# LOC542126 Photosystem II subunit PsbS1, Zea mays

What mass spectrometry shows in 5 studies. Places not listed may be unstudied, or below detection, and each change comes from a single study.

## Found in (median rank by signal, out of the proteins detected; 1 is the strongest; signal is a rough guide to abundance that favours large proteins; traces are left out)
• leaf  no. 39 of 1500 (3 studies, 16 to 94)
• leaf (Zea mays with Bipolaris maydis)  no. 170 of 680 (1 study)

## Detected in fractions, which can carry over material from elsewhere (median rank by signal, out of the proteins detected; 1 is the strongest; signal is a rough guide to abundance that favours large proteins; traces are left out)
• leaf, depleted of abundant proteins  no. 200 of 2100 (1 study)

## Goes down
• PEG osmotic stress vs control in tolerant line — leaves of popcorn maize seedlings of the osmotic-tolerant inbred line 1824-2 — 6.1× (n=3)
• PEG osmotic stress vs control in sensitive line — leaves of popcorn maize seedlings of the osmotic-sensitive inbred line 1877-3 — 21× (n=3)